**Fhl5 – Four and a half LIM domains protein 5, Rattus norvegicus**

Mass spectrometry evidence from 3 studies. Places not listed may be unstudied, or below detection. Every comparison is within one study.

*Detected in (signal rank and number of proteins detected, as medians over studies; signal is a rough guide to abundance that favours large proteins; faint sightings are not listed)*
- testis; rank 1400 of 2900 (3 studies, 1300 to 1500)

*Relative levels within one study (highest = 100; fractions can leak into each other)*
- testis 100

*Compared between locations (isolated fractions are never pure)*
- testis vs liver, both fresh frozen, in Rattus norvegicus: quantified only in testis frozen (n=4)
- testis vs kidney, in Rattus norvegicus: quantified only in testis (n=4)